# Phospholipase A and acyltransferase 3 (Plaat3) in Rattus norvegicus [P53817]

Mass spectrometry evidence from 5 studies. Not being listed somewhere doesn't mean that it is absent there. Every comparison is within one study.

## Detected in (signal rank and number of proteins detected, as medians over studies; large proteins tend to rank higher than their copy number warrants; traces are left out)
trigeminal ganglion: #1600 of 4800 (1 study)
liver: #2600 of 4700 (2 studies, 1600 to 3600)
spinal cord: #3100 of 5100 (2 studies, 1800 to 4300)